## Zymomonas mobilis ZMO1386 5-bromo-4-chloroindolyl phosphate hydrolysis protein

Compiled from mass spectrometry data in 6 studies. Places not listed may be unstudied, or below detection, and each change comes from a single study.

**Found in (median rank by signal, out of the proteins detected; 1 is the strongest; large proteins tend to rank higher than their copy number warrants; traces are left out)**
cultured cells	no. 780 of 1600 (4 studies, 560 to 1000)

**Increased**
Zymomonas mobilis ZM4 cultures in minimal glucose medium | oxygen exposure for 60 min vs anaerobic time zero | 1.6× (n=3)
Zymomonas mobilis ZM4 cultures in minimal glucose medium | oxygen exposure for 120 min vs anaerobic time zero | 2.1× (n=3)
cell pellets of Zymomonas mobilis ZM4 expressing Caulobacter crescentus glycosyl hydrolase GH3 | cellobiose-adapted growth vs glucose growth | 1.7× (n=3)
extracellular fraction (culture supernatant) of Zymomonas mobilis ZM4 expressing Caulobacter crescentus glycosyl hydrolase GH3 | cellobiose-adapted growth vs glucose growth | 1.8× (n=3)
extracellular fraction (culture supernatant) of Zymomonas mobilis ZM4 expressing Caulobacter crescentus glycosyl hydrolase GH3 | sucrose-adapted growth vs glucose growth | 1.7× (n=3)
Zymomonas mobilis ZM4 cells grown in rich medium with glucose | aerobic vs anaerobic growth, rich medium, stationary phase | 2.1× (n=3)
Zymomonas mobilis ZM4 cultures grown anaerobically | 0.1 M isobutanol vs untreated minimal medium | 1.7× (n=4)
Zymomonas mobilis ZM4 cultures grown anaerobically | 0.15 M isobutanol vs untreated minimal medium | 2.5× (n=4)